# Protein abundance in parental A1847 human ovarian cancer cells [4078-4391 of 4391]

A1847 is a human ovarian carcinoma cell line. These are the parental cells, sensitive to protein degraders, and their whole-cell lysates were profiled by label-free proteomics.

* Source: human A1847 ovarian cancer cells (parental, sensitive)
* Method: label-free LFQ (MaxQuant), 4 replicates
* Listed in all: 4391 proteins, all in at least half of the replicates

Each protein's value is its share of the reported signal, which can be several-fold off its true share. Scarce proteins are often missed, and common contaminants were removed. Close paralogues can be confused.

* OTUD7B – OTU domain-containing protein 7B | 3.6 ppm, found in 3 of 4
* SEL1L – Protein sel-1 homolog 1 | 3.6 ppm
* GPSM1 – G-protein-signaling modulator 1 | 3.6 ppm
* MED19 – Mediator of RNA polymerase II transcription subunit 19 | 3.6 ppm, found in 2 of 4
* RWDD1 – RWD domain-containing protein 1 | 3.6 ppm, found in 3 of 4
* DESI2 – Deubiquitinase DESI2 | 3.6 ppm, found in 3 of 4
* TNC – Tenascin | 3.6 ppm, found in 3 of 4
* WIPF1 – WAS/WASL-interacting protein family member 1 | 3.5 ppm
* SMC5 – Structural maintenance of chromosomes protein 5 | 3.5 ppm, found in 2 of 4
* ERRFI1 – ERBB receptor feedback inhibitor 1 | 3.5 ppm
* MTX3 – Metaxin-3 | 3.5 ppm
* HS2ST1 – Heparan sulfate 2-O-sulfotransferase 1 | 3.5 ppm
* STAT6 – Signal transducer and activator of transcription 6 | 3.5 ppm, found in 3 of 4
* AP1G2 – AP-1 complex subunit gamma-like 2 | 3.5 ppm
* BCL2L12 – Bcl-2-like protein 12 | 3.5 ppm, found in 3 of 4
* SHROOM3 – Protein Shroom3 | 3.5 ppm, found in 3 of 4
* KIF20B – Kinesin-like protein KIF20B | 3.4 ppm
* MAGI1 – Membrane-associated guanylate kinase, WW and PDZ domain-containing protein 1 | 3.4 ppm, found in 3 of 4
* PBX3 – Pre-B-cell leukemia transcription factor 3 | 3.4 ppm, found in 3 of 4
* ATP13A1 – Endoplasmic reticulum transmembrane helix translocase | 3.4 ppm
* PIAS1 – E3 SUMO-protein ligase PIAS1 | 3.4 ppm
* OCC1 – Overexpressed in colon carcinoma 1 protein | 3.4 ppm
* FDX2 – Ferredoxin-2, mitochondrial | 3.4 ppm
* EHBP1L1 – EH domain-binding protein 1-like protein 1 | 3.4 ppm, found in 3 of 4
* APIP – Methylthioribulose-1-phosphate dehydratase | 3.4 ppm, found in 3 of 4
* RFX1 – MHC class II regulatory factor RFX1 | 3.4 ppm, found in 3 of 4
* DHRS7B – Dehydrogenase/reductase SDR family member 7B | 3.4 ppm
* XPO4 – Exportin-4 | 3.4 ppm
* ANAPC16 – Anaphase-promoting complex subunit 16 | 3.4 ppm, found in 3 of 4
* SPINDOC – Spindlin interactor and repressor of chromatin-binding protein | 3.4 ppm, found in 3 of 4
* ANAPC10 – Anaphase-promoting complex subunit 10 | 3.4 ppm
* USP33 – Ubiquitin carboxyl-terminal hydrolase 33 | 3.4 ppm
* OS9 – Protein OS-9 | 3.4 ppm
* NIPSNAP3A – Protein NipSnap homolog 3A | 3.4 ppm, found in 2 of 4
* NOL4L – Nucleolar protein 4-like | 3.3 ppm, found in 3 of 4
* QRSL1 – Glutamyl-tRNA(Gln) amidotransferase subunit A, mitochondrial | 3.3 ppm
* COPS9 – COP9 signalosome complex subunit 9 | 3.3 ppm
* ESPL1 – Separin | 3.3 ppm
* RREB1 – Ras-responsive element-binding protein 1 | 3.3 ppm
* PTPMT1 – Phosphatidylglycerophosphatase and protein-tyrosine phosphatase 1 | 3.3 ppm
* MCUR1 – Mitochondrial calcium uniporter regulator 1 | 3.3 ppm
* ALKBH7 – Alpha-ketoglutarate-dependent dioxygenase alkB homolog 7, mitochondrial | 3.3 ppm, found in 2 of 4
* ATN1 – Atrophin-1 | 3.3 ppm, found in 3 of 4
* SKP2 – S-phase kinase-associated protein 2 | 3.3 ppm
* ELOA – Elongin-A | 3.3 ppm
* CPD – Carboxypeptidase D | 3.3 ppm
* PARP12 – Protein mono-ADP-ribosyltransferase PARP12 | 3.3 ppm
* PAX8 – Paired box protein Pax-8 | 3.3 ppm
* SCML2 – Sex comb on midleg-like protein 2 | 3.3 ppm
* TTC33 – Tetratricopeptide repeat protein 33 | 3.3 ppm
* DNAJC5 – DnaJ homolog subfamily C member 5 | 3.3 ppm, found in 3 of 4
* FCHO2 – F-BAR domain only protein 2 | 3.3 ppm
* RPUSD3 – Mitochondrial mRNA pseudouridine synthase RPUSD3 | 3.3 ppm
* ESF1 – ESF1 homolog | 3.3 ppm
* ELOVL5 – Very long chain fatty acid elongase 5 | 3.2 ppm
* RPP38 – Ribonuclease P protein subunit p38 | 3.2 ppm, found in 3 of 4
* ACTR8 – Actin-related protein 8 | 3.2 ppm
* SPAST – Spastin | 3.2 ppm, found in 3 of 4
* CEP152 – Centrosomal protein of 152 kDa | 3.2 ppm, found in 3 of 4
* PRAME – Melanoma antigen preferentially expressed in tumors | 3.2 ppm
* PLAUR – Urokinase plasminogen activator surface receptor | 3.2 ppm
* FGFR1/FGFR4/FGFR3 – Fibroblast growth factor receptor 1 | 3.2 ppm, found in 2 of 4
* CTNNAL1 – Alpha-catulin | 3.2 ppm
* PLD2 – Phospholipase D2 | 3.2 ppm, found in 3 of 4
* ABL2 – Tyrosine-protein kinase ABL2 | 3.2 ppm
* MEPCE – 7SK snRNA methylphosphate capping enzyme | 3.2 ppm, found in 3 of 4
* ZMYM4 – Zinc finger MYM-type protein 4 | 3.1 ppm
* MYO1D – Unconventional myosin-Id | 3.1 ppm
* FLAD1 – FAD synthase | 3.1 ppm
* BACC1 – BPTF-associated chromatin complex component 1 | 3.1 ppm
* CBX8 – Chromobox protein homolog 8 | 3.1 ppm, found in 3 of 4
* RELCH – RAB11-binding protein RELCH | 3.1 ppm
* ACOX3 – Peroxisomal acyl-coenzyme A oxidase 3 | 3.1 ppm
* SH3BP5L – SH3 domain-binding protein 5-like | 3.1 ppm
* NBEAL2 – Neurobeachin-like protein 2 | 3.1 ppm
* MTMR12 – Myotubularin-related protein 12 | 3.1 ppm
* TRADD – Tumor necrosis factor receptor type 1-associated DEATH domain protein | 3.1 ppm
* USP36 – Ubiquitin carboxyl-terminal hydrolase 36 | 3.1 ppm
* DENND6A – Protein DENND6A | 3.1 ppm, found in 3 of 4
* ABL1 – Tyrosine-protein kinase ABL1 | 3 ppm, found in 2 of 4
* PARP14 – Protein mono-ADP-ribosyltransferase PARP14 | 3 ppm
* PRKAB1 – 5'-AMP-activated protein kinase subunit beta-1 | 3 ppm
* FRG1 – Protein FRG1 | 3 ppm, found in 2 of 4
* SELENOO – Protein adenylyltransferase SelO, mitochondrial | 3 ppm, found in 2 of 4
* SIRT6 – NAD-dependent protein deacylase sirtuin-6 | 3 ppm
* FADS3 – Fatty acid desaturase 3 | 3 ppm
* MAML1 – Mastermind-like protein 1 | 3 ppm
* MEN1 – Menin | 3 ppm, found in 3 of 4
* FAM177A1 – Protein FAM177A1 | 3 ppm, found in 2 of 4
* NTHL1 – Endonuclease III-like protein 1 | 3 ppm
* LMO7 – LIM domain only protein 7 | 2.9 ppm, found in 3 of 4
* R3HDM1 – R3H domain-containing protein 1 | 2.9 ppm, found in 3 of 4
* CKAP2L – Cytoskeleton-associated protein 2-like | 2.9 ppm, found in 3 of 4
* ITSN1 – Intersectin-1 | 2.9 ppm, found in 2 of 4
* CMTR1 – Cap-specific mRNA (nucleoside-2'-O-)-methyltransferase 1 | 2.9 ppm
* CINP – Cyclin-dependent kinase 2-interacting protein | 2.9 ppm
* SRXN1 – Sulfiredoxin-1 | 2.9 ppm, found in 2 of 4
* GALK2 – N-acetylgalactosamine kinase | 2.9 ppm
* TRIM65 – E3 ubiquitin-protein ligase TRIM65 | 2.9 ppm, found in 2 of 4
* DHRS4/DHRS4L1 – Dehydrogenase/reductase SDR family member 4 | 2.9 ppm
* WDR35 – WD repeat-containing protein 35 | 2.9 ppm
* ZNHIT6 – Box C/D snoRNA protein 1 | 2.8 ppm, found in 2 of 4
* COL6A2 – Collagen alpha-2(VI) chain | 2.8 ppm, found in 3 of 4
* VAMP8 – Vesicle-associated membrane protein 8 | 2.8 ppm, found in 2 of 4
* ZNFX1 – NFX1-type zinc finger-containing protein 1 | 2.8 ppm
* OXNAD1 – Oxidoreductase NAD-binding domain-containing protein 1 | 2.8 ppm
* PCNT – Pericentrin | 2.8 ppm
* MAGED1 – Melanoma-associated antigen D1 | 2.8 ppm, found in 3 of 4
* POLR2M – DNA-directed RNA polymerase II subunit GRINL1A, isoforms 4/5 | 2.8 ppm, found in 2 of 4
* RELL1 – RELT-like protein 1 | 2.8 ppm
* PHC3 – Polyhomeotic-like protein 3 | 2.8 ppm
* PPIL2 – RING-type E3 ubiquitin-protein ligase PPIL2 | 2.7 ppm
* CASC3 – Protein CASC3 | 2.7 ppm
* TAF8 – Transcription initiation factor TFIID subunit 8 | 2.7 ppm
* BRAF/ARAF – Serine/threonine-protein kinase B-raf | 2.7 ppm
* PANK2 – Pantothenate kinase 2, mitochondrial | 2.7 ppm
* CDS2 – Phosphatidate cytidylyltransferase 2 | 2.7 ppm
* POLR3D – DNA-directed RNA polymerase III subunit RPC4 | 2.7 ppm
* CANT1 – Soluble calcium-activated nucleotidase 1 | 2.7 ppm, found in 3 of 4
* HEXA – Beta-hexosaminidase subunit alpha | 2.7 ppm, found in 3 of 4
* INTS9 – Integrator complex subunit 9 | 2.7 ppm
* RNF2/RING1 – E3 ubiquitin-protein ligase RING2 | 2.7 ppm
* POLR3C – DNA-directed RNA polymerase III subunit RPC3 | 2.7 ppm
* IFT56 – Intraflagellar transport protein 56 | 2.6 ppm
* APBB1 – Amyloid beta precursor protein binding family B member 1 | 2.6 ppm
* SCO2 – Protein SCO2 homolog, mitochondrial | 2.6 ppm
* RAB22A – Ras-related protein Rab-22A | 2.6 ppm
* MAP3K6 – Mitogen-activated protein kinase kinase kinase 6 | 2.6 ppm
* SEC14L1 – SEC14-like protein 1 | 2.6 ppm
* SLC9A1 – Sodium/hydrogen exchanger 1 | 2.6 ppm
* PPP1R21 – Protein phosphatase 1 regulatory subunit 21 | 2.6 ppm
* TPPP3 – Tubulin polymerization-promoting protein family member 3 | 2.5 ppm, found in 2 of 4
* ARHGAP4 – Rho GTPase-activating protein 4 | 2.5 ppm
* SNX16 – Sorting nexin-16 | 2.5 ppm
* BLOC1S2 – Biogenesis of lysosome-related organelles complex 1 subunit 2 | 2.5 ppm
* DHPS – Deoxyhypusine synthase | 2.5 ppm, found in 2 of 4
* WASHC2C – WASH complex subunit 2C | 2.5 ppm
* WDR26 – WD repeat-containing protein 26 | 2.5 ppm, found in 2 of 4
* POLR2H – DNA-directed RNA polymerases I, II, and III subunit RPABC3 | 2.5 ppm
* POLG – DNA polymerase subunit gamma-1 | 2.5 ppm
* RAVER2 – Ribonucleoprotein PTB-binding 2 | 2.5 ppm
* CAMSAP3 – Calmodulin-regulated spectrin-associated protein 3 | 2.5 ppm
* HOOK1 – Protein Hook homolog 1 | 2.5 ppm
* ATP6V0A2 – V-type proton ATPase 116 kDa subunit a 2 | 2.5 ppm
* GPATCH11 – G patch domain-containing protein 11 | 2.5 ppm, found in 2 of 4
* PPP3CC – Serine/threonine-protein phosphatase 2B catalytic subunit gamma isoform | 2.4 ppm
* NFXL1 – NF-X1-type zinc finger protein NFXL1 | 2.4 ppm, found in 2 of 4
* MYO5A – Unconventional myosin-Va | 2.4 ppm
* NRDE2 – Nuclear exosome regulator NRDE2 | 2.4 ppm
* ARHGEF17 – Rho guanine nucleotide exchange factor 17 | 2.4 ppm
* ATP6V0A4 – V-type proton ATPase 116 kDa subunit a 4 | 2.4 ppm, found in 3 of 4
* TDRKH – Tudor and KH domain-containing protein | 2.4 ppm, found in 3 of 4
* C17orf75 – Protein Njmu-R1 | 2.4 ppm, found in 3 of 4
* DPH3 – Diphthamide biosynthesis protein 3 | 2.4 ppm, found in 2 of 4
* HOMER3 – Homer protein homolog 3 | 2.4 ppm, found in 3 of 4
* TRIM59 – Tripartite motif-containing protein 59 | 2.4 ppm
* FHOD3 – FH1/FH2 domain-containing protein 3 | 2.4 ppm, found in 3 of 4
* FAM169A – Soluble lamin-associated protein of 75 kDa | 2.3 ppm, found in 3 of 4
* AGO3 – Protein argonaute-3 | 2.3 ppm
* VPS50 – Syndetin | 2.3 ppm
* TBC1D22A – TBC1 domain family member 22A | 2.3 ppm, found in 3 of 4
* STX2 – Syntaxin-2 | 2.3 ppm
* GBP1 – Guanylate-binding protein 1 | 2.3 ppm, found in 3 of 4
* RASSF2 – Ras association domain-containing protein 2 | 2.3 ppm, found in 3 of 4
* ZGPAT – Zinc finger CCCH-type with G patch domain-containing protein | 2.3 ppm, found in 3 of 4
* RPP25L – Ribonuclease P protein subunit p25-like protein | 2.3 ppm, found in 3 of 4
* NOL8 – Nucleolar protein 8 | 2.2 ppm
* LZIC – Protein LZIC | 2.2 ppm, found in 3 of 4
* LUM – Lumican | 2.2 ppm, found in 3 of 4
* TRMT1L – tRNA (guanine(27)-N(2))-dimethyltransferase | 2.2 ppm, found in 2 of 4
* THOC5 – THO complex subunit 5 | 2.2 ppm, found in 2 of 4
* GOLGA5 – Golgin subfamily A member 5 | 2.2 ppm
* TRAF6 – TNF receptor-associated factor 6 | 2.2 ppm, found in 2 of 4
* FAM81B – Protein FAM81B | 2.2 ppm, found in 3 of 4
* INTS7 – Integrator complex subunit 7 | 2.1 ppm
* MAPK8 – Mitogen-activated protein kinase 8 | 2.1 ppm
* UACA – Uveal autoantigen with coiled-coil domains and ankyrin repeats | 2.1 ppm
* PCCA – Propionyl-CoA carboxylase alpha chain, mitochondrial | 2.1 ppm, found in 2 of 4
* TMEM87A – Transmembrane protein 87A | 2.1 ppm, found in 3 of 4
* NCOA2 – Nuclear receptor coactivator 2 | 2.1 ppm
* OAS3 – 2'-5'-oligoadenylate synthase 3 | 2.1 ppm
* ZWILCH – Protein zwilch homolog | 2 ppm
* TXNDC15 – Thioredoxin domain-containing protein 15 | 2 ppm
* NISCH – Nischarin | 2 ppm
* KIDINS220 – Kinase D-interacting substrate of 220 kDa | 2 ppm
* DIP2A – Disco-interacting protein 2 homolog A | 2 ppm, found in 3 of 4
* MMP1 – Interstitial collagenase | 2 ppm, found in 3 of 4
* PIAS4 – E3 SUMO-protein ligase PIAS4 | 2 ppm, found in 3 of 4
* MELTF – Melanotransferrin | 1.9 ppm, found in 3 of 4
* C2CD5 – C2 domain-containing protein 5 | 1.9 ppm
* MALT1 – Mucosa-associated lymphoid tissue lymphoma translocation protein 1 | 1.9 ppm, found in 3 of 4
* KNL1 – Outer kinetochore KNL1 complex subunit KNL1 | 1.9 ppm, found in 2 of 4
* NSMCE4A – Non-structural maintenance of chromosomes element 4 homolog A | 1.9 ppm, found in 3 of 4
* HENMT1 – Small RNA 2'-O-methyltransferase | 1.9 ppm, found in 3 of 4
* TRPS1 – Zinc finger transcription factor Trps1 | 1.9 ppm, found in 3 of 4
* GM2A – Ganglioside GM2 activator | 1.8 ppm
* ORC1 – Origin recognition complex subunit 1 | 1.8 ppm, found in 2 of 4
* TNRC6B – Trinucleotide repeat-containing gene 6B protein | 1.8 ppm, found in 3 of 4
* RRM2B – Ribonucleoside-diphosphate reductase subunit M2 B | 1.8 ppm, found in 3 of 4
* LRRC8D – Volume-regulated anion channel subunit LRRC8D | 1.8 ppm, found in 2 of 4
* DNAJC1 – DnaJ homolog subfamily C member 1 | 1.8 ppm, found in 3 of 4
* ASMTL – Probable bifunctional dTTP/UTP pyrophosphatase/methyltransferase protein | 1.8 ppm, found in 2 of 4
* GGT3P/GGT2P/GGT1 – Putative glutathione hydrolase 3 proenzyme | 1.7 ppm, found in 3 of 4
* MTERF3 – Transcription termination factor 3, mitochondrial | 1.7 ppm, found in 2 of 4
* BIRC5 – Baculoviral IAP repeat-containing protein 5 | 1.7 ppm, found in 2 of 4
* RINT1 – RAD50-interacting protein 1 | 1.7 ppm, found in 2 of 4
* SMYD5 – Protein-lysine N-trimethyltransferase SMYD5 | 1.7 ppm, found in 3 of 4
* HSPB6 – Heat shock protein beta-6 | 1.7 ppm, found in 3 of 4
* HEATR5B – HEAT repeat-containing protein 5B | 1.7 ppm
* CCNDBP1 – Cyclin-D1-binding protein 1 | 1.7 ppm
* BLOC1S6 – Biogenesis of lysosome-related organelles complex 1 subunit 6 | 1.7 ppm
* LIMCH1 – LIM and calponin homology domains-containing protein 1 | 1.7 ppm, found in 3 of 4
* ZCCHC3 – Zinc finger CCHC domain-containing protein 3 | 1.6 ppm
* INCENP – Inner centromere protein | 1.6 ppm, found in 2 of 4
* ZNF384 – Zinc finger protein 384 | 1.6 ppm, found in 2 of 4
* CIZ1 – Cip1-interacting zinc finger protein | 1.6 ppm, found in 3 of 4
* THEM6 – Protein THEM6 | 1.6 ppm, found in 3 of 4
* ANAPC4 – Anaphase-promoting complex subunit 4 | 1.6 ppm
* ZBTB21 – Zinc finger and BTB domain-containing protein 21 | 1.5 ppm, found in 2 of 4
* PTPRS/PTPRD – Receptor-type tyrosine-protein phosphatase S | 1.5 ppm
* CSPP1 – Centrosome and spindle pole-associated protein 1 | 1.5 ppm
* GLI2 – Zinc finger protein GLI2 | 1.5 ppm
* SMARCAD1 – SWI/SNF-related matrix-associated actin-dependent regulator of chromatin subfamily A containing DEAD/H box 1 | 1.5 ppm, found in 2 of 4
* GEMIN7 – Gem-associated protein 7 | 1.5 ppm, found in 2 of 4
* TBC1D23 – TBC1 domain family member 23 | 1.5 ppm, found in 3 of 4
* CDCA2 – Cell division cycle-associated protein 2 | 1.5 ppm
* SCHIP1/IQCJ-SCHIP1 – Schwannomin-interacting protein 1 | 1.5 ppm
* PINX1 – PIN2/TERF1-interacting telomerase inhibitor 1 | 1.5 ppm, found in 2 of 4
* TARS2 – Threonine--tRNA ligase, mitochondrial | 1.4 ppm
* CCDC80 – Coiled-coil domain-containing protein 80 | 1.4 ppm, found in 2 of 4
* RPP25 – Ribonuclease P protein subunit p25 | 1.4 ppm
* VIPAS39 – Spermatogenesis-defective protein 39 homolog | 1.4 ppm
* BRAP – BRCA1-associated protein | 1.4 ppm, found in 2 of 4
* ALDH4A1 – Delta-1-pyrroline-5-carboxylate dehydrogenase, mitochondrial | 1.4 ppm
* SCFD2 – Sec1 family domain-containing protein 2 | 1.4 ppm
* SRPK2 – SRSF protein kinase 2 | 1.4 ppm, found in 2 of 4
* PPOX – Protoporphyrinogen oxidase | 1.4 ppm
* MED13 – Mediator of RNA polymerase II transcription subunit 13 | 1.4 ppm, found in 2 of 4
* SPARC – SPARC | 1.4 ppm
* GOLGA1 – Golgin subfamily A member 1 | 1.4 ppm
* PTDSS2 – Phosphatidylserine synthase 2 | 1.4 ppm
* NUSAP1 – Nucleolar and spindle-associated protein 1 | 1.3 ppm, found in 2 of 4
* HAUS7 – HAUS augmin-like complex subunit 7 | 1.3 ppm, found in 3 of 4
* CROT – Peroxisomal carnitine O-octanoyltransferase | 1.3 ppm
* KCNAB2 – Voltage-gated potassium channel subunit beta-2 | 1.3 ppm, found in 3 of 4
* RHOT1 – Mitochondrial Rho GTPase 1 | 1.3 ppm
* WWP2 – NEDD4-like E3 ubiquitin-protein ligase WWP2 | 1.3 ppm, found in 3 of 4
* PRUNE1 – Exopolyphosphatase PRUNE1 | 1.3 ppm
* DBF4 – Protein DBF4 homolog A | 1.3 ppm
* ZNF574 – Zinc finger protein 574 | 1.3 ppm, found in 3 of 4
* PHLPP1 – PH domain leucine-rich repeat-containing protein phosphatase 1 | 1.2 ppm, found in 3 of 4
* ZNF512 – Zinc finger protein 512 | 1.2 ppm, found in 2 of 4
* NDUFS8 – NADH dehydrogenase [ubiquinone] iron-sulfur protein 8, mitochondrial | 1.2 ppm, found in 2 of 4
* ZDHHC13 – Palmitoyltransferase ZDHHC13 | 1.2 ppm
* CENPF – Centromere protein F | 1.2 ppm, found in 2 of 4
* TUBA1A/TUBA3D/TUBA3C/… – Tubulin alpha-1A chain | 1.1 ppm
* SP140L – Nuclear body protein SP140-like protein | 1.1 ppm
* RC3H1 – Roquin-1 | 1.1 ppm
* HACL1 – 2-hydroxyacyl-CoA lyase 1 | 1.1 ppm, found in 2 of 4
* TTC17 – Tetratricopeptide repeat protein 17 | 1.1 ppm, found in 2 of 4
* PSEN1 – Presenilin-1 | 1.1 ppm, found in 2 of 4
* STAT5A – Signal transducer and activator of transcription 5A | 1.1 ppm, found in 3 of 4
* CD151 – CD151 antigen | 1 ppm, found in 2 of 4
* EOGT – EGF domain-specific O-linked N-acetylglucosamine transferase | 1 ppm, found in 2 of 4
* MYL12A – Myosin regulatory light chain 12A | 1 ppm, found in 2 of 4
* PDLIM2 – PDZ and LIM domain protein 2 | 0.99 ppm, found in 2 of 4
* YEATS2 – YEATS domain-containing protein 2 | 0.99 ppm
* ARMCX2 – Armadillo repeat-containing X-linked protein 2 | 0.99 ppm, found in 2 of 4
* TRAPPC12 – Trafficking protein particle complex subunit 12 | 0.98 ppm, found in 2 of 4
* GPR89B/GPR89A – Golgi pH regulator B | 0.98 ppm, found in 3 of 4
* WASH6P – WAS protein family homolog 6 | 0.97 ppm, found in 2 of 4
* HECTD4 – Probable E3 ubiquitin-protein ligase HECTD4 | 0.97 ppm, found in 2 of 4
* PDCD2L – Programmed cell death protein 2-like | 0.96 ppm, found in 2 of 4
* CENPV – Centromere protein V | 0.94 ppm, found in 2 of 4
* TUBAL3 – Tubulin alpha chain-like 3 | 0.93 ppm, found in 2 of 4
* ZNF830 – Zinc finger protein 830 | 0.9 ppm, found in 2 of 4
* MEIOC – Meiosis-specific coiled-coil domain-containing protein MEIOC | 0.84 ppm, found in 2 of 4
* ZNF318 – Zinc finger protein 318 | 0.79 ppm, found in 2 of 4
* F11R – Junctional adhesion molecule A | 0.78 ppm, found in 2 of 4
* EPHB4 – Ephrin type-B receptor 4 | 0.78 ppm, found in 2 of 4
* CNNM3 – Metal transporter CNNM3 | 0.73 ppm, found in 2 of 4
* TRIM5 – Tripartite motif-containing protein 5 | 0.73 ppm, found in 2 of 4
* MED4 – Mediator of RNA polymerase II transcription subunit 4 | 0.72 ppm, found in 2 of 4
* KIF14 – Kinesin-like protein KIF14 | 0.67 ppm, found in 2 of 4
* COBLL1 – Cordon-bleu protein-like 1 | 0.66 ppm, found in 2 of 4
* MET – Hepatocyte growth factor receptor | 0.66 ppm, found in 2 of 4
* MBD2 – Methyl-CpG-binding domain protein 2 | 0.63 ppm, found in 2 of 4
* NOL10 – Nucleolar protein 10 | 0.63 ppm
* CFAP65 – Cilia- and flagella-associated protein 65 | 0.62 ppm, found in 2 of 4
* KHNYN – Protein KHNYN | 0.61 ppm, found in 3 of 4
* TEX2 – Testis-expressed protein 2 | 0.61 ppm, found in 2 of 4
* HLA-C – HLA class I histocompatibility antigen, C alpha chain | 0.58 ppm, found in 2 of 4
* DENND1A – DENN domain-containing protein 1A | 0.58 ppm, found in 2 of 4
* TTC28 – Tetratricopeptide repeat protein 28 | 0.58 ppm, found in 3 of 4
* ARK2N – Protein ARK2N | 0.54 ppm, found in 2 of 4
* DOCK5 – Dedicator of cytokinesis protein 5 | 0.54 ppm, found in 2 of 4
* POLR3E – DNA-directed RNA polymerase III subunit RPC5 | 0.53 ppm, found in 2 of 4
* LPL – Lipoprotein lipase | 0.51 ppm, found in 2 of 4
* POLR3B – DNA-directed RNA polymerase III subunit RPC2 | 0.46 ppm, found in 3 of 4
* FMR1 – Fragile X messenger ribonucleoprotein 1 | 0.44 ppm, found in 2 of 4
* TRIM37 – E3 ubiquitin-protein ligase TRIM37 | 0.42 ppm, found in 2 of 4
* SIN3B – Paired amphipathic helix protein Sin3b | 0.38 ppm, found in 2 of 4
* MORF4L2 – Mortality factor 4-like protein 2 | 0.38 ppm, found in 2 of 4
* CPB1 – Carboxypeptidase B | 0.36 ppm, found in 2 of 4
* BECN1 – Beclin-1 | 0.33 ppm, found in 3 of 4
* MTBP – Mdm2-binding protein | 0.32 ppm, found in 2 of 4
* DHX32 – Putative pre-mRNA-splicing factor ATP-dependent RNA helicase DHX32 | 0.28 ppm, found in 2 of 4
* ELL – RNA polymerase II elongation factor ELL | 0.27 ppm
* TNRC6C – Trinucleotide repeat-containing gene 6C protein | 0.24 ppm, found in 2 of 4
* SLFN13 – Schlafen family member 13 | 0.22 ppm, found in 3 of 4
* KANSL3 – KAT8 regulatory NSL complex subunit 3 | 0.14 ppm, found in 2 of 4
* JMJD1C – Probable JmjC domain-containing histone demethylation protein 2C | 0.14 ppm, found in 2 of 4
* ARGLU1 – Arginine and glutamate-rich protein 1 | 0.14 ppm, found in 2 of 4
* ACTBL2 – Beta-actin-like protein 2 | 0.046 ppm, found in 3 of 4